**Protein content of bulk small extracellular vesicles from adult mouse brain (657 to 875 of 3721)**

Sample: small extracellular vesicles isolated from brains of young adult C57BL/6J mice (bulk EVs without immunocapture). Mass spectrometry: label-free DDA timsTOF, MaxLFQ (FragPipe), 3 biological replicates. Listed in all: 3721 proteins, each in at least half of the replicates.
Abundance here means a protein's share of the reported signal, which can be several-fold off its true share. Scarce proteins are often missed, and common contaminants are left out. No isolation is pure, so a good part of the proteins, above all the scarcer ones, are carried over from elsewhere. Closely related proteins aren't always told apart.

Zinc transporter ZIP12 (Slc39a12) [Q5FWH7]: 0.031%; Dual specificity mitogen-activated protein kinase kinase 1 (Map2k1) [P31938]: 0.031%; Protein NipSnap homolog 2 (Nipsnap2) [O55126]: 0.031%; Signal peptide peptidase (Hm13) [Q9D8V0]: 0.031%; Adipocyte plasma membrane-associated protein (Apmap) [Q9D7N9]: 0.031%; Synaptotagmin-7 (Syt7) [Q9R0N7]: 0.031%; MAGUK p55 subfamily member 2 (Mpp2) [Q9WV34]: 0.031%; V-type proton ATPase 116 kDa subunit a 2 (Atp6v0a2) [P15920]: 0.031%; Thioredoxin reductase-like selenoprotein T (Selenot) [P62342]: 0.031%; Serine/threonine-protein phosphatase PP1-beta catalytic subunit (Ppp1cb) [P62141]: 0.03%; Rab proteins geranylgeranyltransferase component A 1 (Chm) [Q9QXG2]: 0.03%; Myosin-11 (Myh11) [O08638]: 0.03%; Guanine nucleotide-binding protein G(olf) subunit alpha (Gnal) [Q8CGK7]: 0.03%; Synapsin-2 (Syn2) [Q64332]: 0.03%; Fatty acid-binding protein, heart (Fabp3) [P11404]: 0.03%; Protein disulfide isomerase Creld1 (Creld1) [Q91XD7]: 0.03%; Hsc70-interacting protein (St13) [Q99L47]: 0.03%; Novel acetylcholine receptor chaperone (Tmem35a) [Q9D328]: 0.03%; Voltage-dependent calcium channel subunit alpha-2/delta-1 (Cacna2d1) [O08532]: 0.03%; ATP-dependent 6-phosphofructokinase, liver type (Pfkl) [P12382]: 0.03%; Dolichyl-diphosphooligosaccharide--protein glycosyltransferase subunit 2 (Rpn2) [Q9DBG6]: 0.03%; Cyclin-Y (Ccny) [Q8BGU5]: 0.03%; Vitamin K epoxide reductase complex subunit 1-like protein 1 (Vkorc1l1) [Q6TEK5]: 0.03%; T-complex protein 1 subunit delta (Cct4) [P80315]: 0.03%; CLIP-associating protein 2 (Clasp2) [Q8BRT1]: 0.03%; Dolichol-phosphate mannosyltransferase subunit 1 (Dpm1) [O70152]: 0.03%.
Heat shock 70 kDa protein 4 (Hspa4) [Q61316]: 0.03%; Lactadherin (Mfge8) [P21956]: 0.03%; Ephrin type-A receptor 4 (Epha4) [Q03137]: 0.029%; Stromal interaction molecule 1 (Stim1) [P70302]: 0.029%; Cytochrome c, somatic (Cycs) [P62897]: 0.029%; Glycerol-3-phosphate dehydrogenase 1-like protein (Gpd1l) [Q3ULJ0]: 0.029%; Sodium channel protein type 2 subunit alpha (Scn2a) [B1AWN6]: 0.029%; Ectonucleoside triphosphate diphosphohydrolase 2 (Entpd2) [O55026]: 0.029%; Creatine kinase U-type, mitochondrial (Ckmt1) [P30275]: 0.029%; Syntaxin-12 (Stx12) [Q9ER00]: 0.029%; Neurotrimin (Ntm) [Q99PJ0]: 0.029%; Serine incorporator 3 (Serinc3) [Q9QZI9]: 0.029%; Sorcin (Sri) [Q6P069]: 0.029%; Ras-related protein Rab-3B (Rab3b) [Q9CZT8]: 0.029%; Cytoplasmic dynein 1 heavy chain 1 (Dync1h1) [Q9JHU4]: 0.029%; Paladin (Pald1) [P70261]: 0.029%; Solute carrier family 23 member 2 (Slc23a2) [Q9EPR4]: 0.029%; Limbic system-associated membrane protein (Lsamp) [Q8BLK3]: 0.029%; Elongation factor 1-alpha 2 (Eef1a2) [P62631]: 0.029%; Actin-related protein 2/3 complex subunit 5 (Arpc5) [Q9CPW4]: 0.029%; VPS10 domain-containing receptor SorCS2 (Sorcs2) [Q9EPR5]: 0.029%; ATP-dependent 6-phosphofructokinase, platelet type (Pfkp) [Q9WUA3]: 0.029%; Alpha-actinin-4 (Actn4) [P57780]: 0.029%; Translocon-associated protein subunit delta (Ssr4) [Q62186]: 0.029%; Thrombospondin type-1 domain-containing protein 7A (Thsd7a) [Q69ZU6]: 0.029%; Mesencephalic astrocyte-derived neurotrophic factor (Manf) [Q9CXI5]: 0.029%.
Sodium-coupled neutral amino acid transporter 3 (Slc38a3) [Q9DCP2]: 0.029%; Uracil nucleotide/cysteinyl leukotriene receptor (Gpr17) [Q6NS65]: 0.029%; Active breakpoint cluster region-related protein (Abr) [Q5SSL4]: 0.029%; Succinate dehydrogenase [ubiquinone] flavoprotein subunit, mitochondrial (Sdha) [Q8K2B3]: 0.029%; Large ribosomal subunit protein eL42 (Rpl36a) [P83882]: 0.029%; Membrane-associated phosphatidylinositol transfer protein 2 (Pitpnm2) [Q6ZPQ6]: 0.029%; Slit homolog 3 protein (Slit3) [Q9WVB4]: 0.029%; Mitochondrial 2-oxoglutarate/malate carrier protein (Slc25a11) [Q9CR62]: 0.029%; F-box only protein 2 (Fbxo2) [Q80UW2]: 0.029%; Neutral alpha-glucosidase AB (Ganab) [Q8BHN3]: 0.029%; ATP synthase F(1) complex subunit gamma, mitochondrial (Atp5f1c) [Q91VR2]: 0.029%; Cytochrome c oxidase subunit 4 isoform 1, mitochondrial (Cox4i1) [P19783]: 0.029%; Pyridoxal kinase (Pdxk) [Q8K183]: 0.029%; Serine protease inhibitor A3K (Serpina3k) [P07759]: 0.028%; Unconventional myosin-Ib (Myo1b) [P46735]: 0.028%; 1-acyl-sn-glycerol-3-phosphate acyltransferase alpha (Agpat1) [O35083]: 0.028%; Hypoxanthine-guanine phosphoribosyltransferase (Hprt1) [P00493]: 0.028%; Polypeptide N-acetylgalactosaminyltransferase 2 (Galnt2) [Q6PB93]: 0.028%; Tubulin polymerization-promoting protein (Tppp) [Q7TQD2]: 0.028%; 2-iminobutanoate/2-iminopropanoate deaminase (Rida) [P52760]: 0.028%; Osmosensitive cation channel TMEM63C (Tmem63c) [Q8CBX0]: 0.028%; Latexin (Lxn) [P70202]: 0.028%; Hematopoietic progenitor cell antigen CD34 (Cd34) [Q64314]: 0.028%; Puromycin-sensitive aminopeptidase (Npepps) [Q11011]: 0.028%; ER lumen protein-retaining receptor 1 (Kdelr1) [Q99JH8]: 0.028%; ATP synthase F(0) complex subunit e, mitochondrial (Atp5me) [Q06185]: 0.028%.
Charged multivesicular body protein 4b (Chmp4b) [Q9D8B3]: 0.028%; Endoplasmic reticulum-Golgi intermediate compartment protein 2 (Ergic2) [Q9CR89]: 0.028%; ATP synthase F(0) complex subunit f, mitochondrial (Atp5mf) [P56135]: 0.028%; Protein TANC2 (Tanc2) [A2A690]: 0.028%; Peptidyl-glycine alpha-amidating monooxygenase (Pam) [P97467]: 0.028%; Mitochondrial import inner membrane translocase subunit Tim13 (Timm13) [P62075]: 0.028%; Immunoglobulin superfamily member 8 (Igsf8) [Q8R366]: 0.028%; Glutamate receptor 3 (Gria3) [Q9Z2W9]: 0.028%; Long-chain-fatty-acid--CoA ligase ACSBG1 (Acsbg1) [Q99PU5]: 0.028%; Lysosome membrane protein 2 (Scarb2) [O35114]: 0.028%; Cell adhesion molecule 4 (Cadm4) [Q8R464]: 0.028%; Synaptotagmin-11 (Syt11) [Q9R0N3]: 0.028%; BTB/POZ domain-containing protein KCTD16 (Kctd16) [Q5DTY9]: 0.028%; Large ribosomal subunit protein bL20m (Mrpl20) [Q9CQL4]: 0.028%; Amyloid beta precursor like protein 1 (Aplp1) [Q03157]: 0.028%; Sodium- and chloride-dependent glycine transporter 1 (Slc6a9) [P28571]: 0.028%; Coxsackievirus and adenovirus receptor homolog (Cxadr) [P97792]: 0.028%; Tetraspanin-13 (Tspan13) [Q9D8C2]: 0.028%; Neuritin (Nrn1) [Q8CFV4]: 0.028%; Major facilitator superfamily domain-containing protein 6 (Mfsd6) [Q8CBH5]: 0.028%; Sodium channel regulatory subunit beta-1 (Scn1b) [P97952]: 0.027%; P2X purinoceptor 7 (P2rx7) [Q9Z1M0]: 0.027%; Protein shisa-4 (Shisa4) [Q8CA71]: 0.027%; Potassium voltage-gated channel subfamily A member 1 (Kcna1) [P16388]: 0.027%; Serine/threonine-protein kinase MRCK beta (Cdc42bpb) [Q7TT50]: 0.027%; Dihydrolipoyllysine-residue acetyltransferase component of pyruvate dehydrogenase complex, mitochondrial (Dlat) [Q8BMF4]: 0.027%.
Protein PALS2 (Pals2) [Q9JLB0]: 0.027%; Integrin alpha-M (Itgam) [P05555]: 0.027%; UMP-CMP kinase (Cmpk1) [Q9DBP5]: 0.027%; Ubiquitin-conjugating enzyme E2 L3 (Ube2l3) [P68037]: 0.027%; Protein canopy homolog 2 (Cnpy2) [Q9QXT0]: 0.027%; COP9 signalosome complex subunit 4 (Cops4) [O88544]: 0.027%; Very-long-chain 3-oxoacyl-CoA reductase (Hsd17b12) [O70503]: 0.027%; Hydroxyacylglutathione hydrolase, mitochondrial (Hagh) [Q99KB8]: 0.027%; Stathmin (Stmn1) [P54227]: 0.027%; Protein THEM6 (Them6) [Q80ZW2]: 0.027%; Programmed cell death 6-interacting protein (Pdcd6ip) [Q9WU78]: 0.027%; Apolipoprotein D (Apod) [P51910]: 0.027%; TM2 domain-containing protein 2 (Tm2d2) [Q8R0I4]: 0.027%; Seizure 6-like protein (Sez6l) [Q6P1D5]: 0.027%; Lactoylglutathione lyase (Glo1) [Q9CPU0]: 0.027%; Immediate early response 3-interacting protein 1 (Ier3ip1) [Q9CR20]: 0.027%; Barrier-to-autointegration factor (Banf1) [O54962]: 0.027%; 3-beta-hydroxysteroid-Delta(8),Delta(7)-isomerase (Ebp) [P70245]: 0.027%; Potassium/sodium hyperpolarization-activated cyclic nucleotide-gated channel 1 (Hcn1) [O88704]: 0.027%; Misshapen-like kinase 1 (Mink1) [Q9JM52]: 0.027%; Regulator of G-protein signaling 9 (Rgs9) [O54828]: 0.027%; Glucose-6-phosphatase 3 (G6pc3) [Q6NSQ9]: 0.027%; Beta-centractin (Actr1b) [Q8R5C5]: 0.027%; Large ribosomal subunit protein uL22 (Rpl17) [Q9CPR4]: 0.027%; Phytanoyl-CoA hydroxylase-interacting protein-like (Phyhipl) [Q8BGT8]: 0.027%; Small ribosomal subunit protein uS11 (Rps14) [P62264]: 0.027%.
PRA1 family protein 2 (Praf2) [Q9JIG8]: 0.027%; Gamma-aminobutyric acid receptor subunit alpha-4 (Gabra4) [Q9D6F4]: 0.027%; Prosaposin receptor GPR37 (Gpr37) [Q9QY42]: 0.027%; Adenine phosphoribosyltransferase (Aprt) [P08030]: 0.027%; Large ribosomal subunit protein uL23 (Rpl23a) [P62751]: 0.027%; Alpha-1-antitrypsin 1-1 (Serpina1a) [P07758]: 0.027%; Spectrin alpha chain, non-erythrocytic 1 (Sptan1) [P16546]: 0.027%; Large ribosomal subunit protein eL21 (Rpl21) [O09167]: 0.027%; Dedicator of cytokinesis protein 5 (Dock5) [B2RY04]: 0.027%; Cation-independent mannose-6-phosphate receptor (Igf2r) [Q07113]: 0.027%; WASH complex subunit 4 (Washc4) [Q3UMB9]: 0.026%; Tyrosine 3-monooxygenase (Th) [P24529]: 0.026%; Secretogranin-2 (Scg2) [Q03517]: 0.026%; Monocarboxylate transporter 1 (Slc16a1) [P53986]: 0.026%; Protein SCAI (Scai) [Q8C8N2]: 0.026%; DnaJ homolog subfamily B member 12 (Dnajb12) [Q9QYI4]: 0.026%; Unconventional myosin-Id (Myo1d) [Q5SYD0]: 0.026%; Cholesterol 24-hydroxylase (Cyp46a1) [Q9WVK8]: 0.026%; Ras-related protein R-Ras2 (Rras2) [P62071]: 0.026%; Zinc finger ZZ-type and EF-hand domain-containing protein 1 (Zzef1) [Q5SSH7]: 0.026%; Gamma-aminobutyric acid type B receptor subunit 2 (Gabbr2) [Q80T41]: 0.026%; Prostaglandin E synthase 3 (Ptges3) [Q9R0Q7]: 0.026%; Dedicator of cytokinesis protein 9 (Dock9) [Q8BIK4]: 0.026%; Heat shock 70 kDa protein 12A (Hspa12a) [Q8K0U4]: 0.026%; Aldehyde dehydrogenase family 3 member A2 (Aldh3a2) [P47740]: 0.026%; Myeloid-derived growth factor (Mydgf) [Q9CPT4]: 0.026%.
Disintegrin and metalloproteinase domain-containing protein 10 (Adam10) [O35598]: 0.026%; Calsyntenin-1 (Clstn1) [Q9EPL2]: 0.026%; Leukocyte elastase inhibitor A (Serpinb1a) [Q9D154]: 0.026%; Phosphoglucomutase-1 (Pgm1) [Q9D0F9]: 0.026%; Phosphatidate cytidylyltransferase 1 (Cds1) [P98191]: 0.026%; Ketimine reductase mu-crystallin (Crym) [O54983]: 0.026%; Guanine nucleotide-binding protein G(I)/G(S)/G(O) subunit gamma-4 (Gng4) [P50153]: 0.026%; Erlin-2 (Erlin2) [Q8BFZ9]: 0.026%; Thioredoxin-related transmembrane protein 2 (Tmx2) [Q9D710]: 0.026%; Dynamin-3 (Dnm3) [Q8BZ98]: 0.026%; Beta-galactosidase (Glb1) [P23780]: 0.026%; Glucosidase 2 subunit beta (Prkcsh) [O08795]: 0.026%; Syntaxin-18 (Stx18) [Q8VDS8]: 0.026%; Vacuolar protein sorting-associated protein 29 (Vps29) [Q9QZ88]: 0.026%; Microtubule-associated protein 1 light chain 3 alpha (Map1lc3a) [Q91VR7]: 0.026%; Cell adhesion molecule 1 (Cadm1) [Q8R5M8]: 0.026%; Protein-serine O-palmitoleoyltransferase porcupine (Porcn) [Q9JJJ7]: 0.026%; Mammalian ependymin-related protein 1 (Epdr1) [Q99M71]: 0.026%; Seizure 6-like protein 2 (Sez6l2) [Q4V9Z5]: 0.026%; Ribose-phosphate pyrophosphokinase 1 (Prps1) [Q9D7G0]: 0.026%; Vacuolar protein sorting-associated protein 35 (Vps35) [Q9EQH3]: 0.026%; Guanine deaminase (Gda) [Q9R111]: 0.026%; ER membrane protein complex subunit 1 (Emc1) [Q8C7X2]: 0.026%; SRC kinase signaling inhibitor 1 (Srcin1) [Q9QWI6]: 0.026%; N-acyl-phosphatidylethanolamine-hydrolyzing phospholipase D (Napepld) [Q8BH82]: 0.025%; Histone deacetylase 11 (Hdac11) [Q91WA3]: 0.025%.
Microtubule cross-linking factor 3 (Mtcl3) [Q6NZL0]: 0.025%; Adenylyl cyclase-associated protein 1 (Cap1) [P40124]: 0.025%; Serine/threonine-protein phosphatase 2A catalytic subunit alpha isoform (Ppp2ca) [P63330]: 0.025%; Dynein light chain 1, cytoplasmic (Dynll1) [P63168]: 0.025%; Pregnancy zone protein (Pzp) [Q61838]: 0.025%; Synaptosomal-associated protein 47 (Snap47) [Q8R570]: 0.025%; Regulator of G-protein signaling 7-binding protein (Rgs7bp) [Q8BQP9]: 0.025%; Transgelin-3 (Tagln3) [Q9R1Q8]: 0.025%; Adenylate kinase isoenzyme 1 (Ak1) [Q9R0Y5]: 0.025%; Transketolase (Tkt) [P40142]: 0.025%; Synaptic vesicle 2-related protein (Svop) [Q8BFT9]: 0.025%; Carbonic anhydrase 4 (Ca4) [Q64444]: 0.025%; Fractalkine (Cx3cl1) [O35188]: 0.025%; Dolichyl-diphosphooligosaccharide--protein glycosyltransferase subunit TUSC3 (Tusc3) [Q8BTV1]: 0.025%; NEDD8-conjugating enzyme Ubc12 (Ube2m) [P61082]: 0.025%; Ras-related protein Rap-1A (Rap1a) [P62835]: 0.025%; Large ribosomal subunit protein uL29 (Rpl35) [Q6ZWV7]: 0.025%; Isoaspartyl peptidase/L-asparaginase (Asrgl1) [Q8C0M9]: 0.025%; Receptor-type tyrosine-protein phosphatase eta (Ptprj) [Q64455]: 0.025%; Ryanodine receptor 2 (Ryr2) [E9Q401]: 0.025%; B-cell receptor-associated protein 29 (Bcap29) [Q61334]: 0.025%; Sodium/hydrogen exchanger 6 (Slc9a6) [A1L3P4]: 0.025%; GDP-fucose protein O-fucosyltransferase 2 (Pofut2) [Q8VHI3]: 0.025%; Collagen alpha-2(VI) chain (Col6a2) [Q02788]: 0.025%; Alpha-actinin-1 (Actn1) [Q7TPR4]: 0.025%; Heat shock protein 105 kDa (Hsph1) [Q61699]: 0.025%.
COP9 signalosome complex subunit 6 (Cops6) [O88545]: 0.025%; Ubiquitin carboxyl-terminal hydrolase 9X (Usp9x) [P70398]: 0.025%; Programmed cell death protein 6 (Pdcd6) [P12815]: 0.025%; Eukaryotic initiation factor 4A-II (Eif4a2) [P10630]: 0.025%; Cytochrome c oxidase subunit 6C (Cox6c) [Q9CPQ1]: 0.024%; Catenin alpha-2 (Ctnna2) [Q61301]: 0.024%; Microtubule-associated protein 2 (Map2) [P20357]: 0.024%; Neurogranin (Nrgn) [P60761]: 0.024%; Adenylyl cyclase-associated protein 2 (Cap2) [Q9CYT6]: 0.024%; Large ribosomal subunit protein eL24 (Rpl24) [Q8BP67]: 0.024%; 1-phosphatidylinositol 4,5-bisphosphate phosphodiesterase beta-1 (Plcb1) [Q9Z1B3]: 0.024%.